Arabidopsis thaliana TYW1 – S-adenosyl-L-methionine-dependent tRNA 4-demethylwyosine synthase

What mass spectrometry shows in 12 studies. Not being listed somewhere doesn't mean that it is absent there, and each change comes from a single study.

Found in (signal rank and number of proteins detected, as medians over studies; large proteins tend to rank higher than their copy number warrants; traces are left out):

* mature pollen — #980 of 3700 (1 study)
* root — #2600 of 6600 (5 studies, 440 to 5000)
* cell suspension culture — #2800 of 4800 (1 study)
* whole plant — #4900 of 7500 (2 studies, 3200 to 6500)
* seed — #5000 of 7800 (1 study)

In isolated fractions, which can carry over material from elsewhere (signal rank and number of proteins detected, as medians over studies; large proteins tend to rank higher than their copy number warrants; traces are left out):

* root, plasma membrane — #780 of 4800 (1 study)

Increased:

* var1-1 mutant vs wild type, under cold stress at 12 °C — whole Arabidopsis thaliana plants — 1.9x (n=3)

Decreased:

* nitrogen starvation vs control with nitrogen — Arabidopsis thaliana Col-0 plants — 1.7x (n=4)
* carbon starvation vs control with carbon, in atg5 knockout — Arabidopsis thaliana plants — 2.2x (n=4)
* carbon starvation vs control with carbon, in atg7 knockout — Arabidopsis thaliana plants — 1.6x (n=4)
* nitrogen starvation vs control with nitrogen, in atg8 nine-gene mutant — Arabidopsis thaliana plants — 2.7x (n=4)